Title: Danio rerio SIN3 transcription regulator family member Ab (sin3ab)

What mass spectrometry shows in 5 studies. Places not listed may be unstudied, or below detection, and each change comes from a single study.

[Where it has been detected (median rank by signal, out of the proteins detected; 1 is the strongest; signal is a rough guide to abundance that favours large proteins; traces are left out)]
- larval trunk [no. 1800 of 5700 (1 study)]
- larva [no. 2200 of 6000 (1 study)]
- liver [no. 3400 of 5200 (1 study)]
- PAC2 cells [no. 4300 of 6400 (1 study)]
- embryo [no. 4800 of 7700 (1 study)]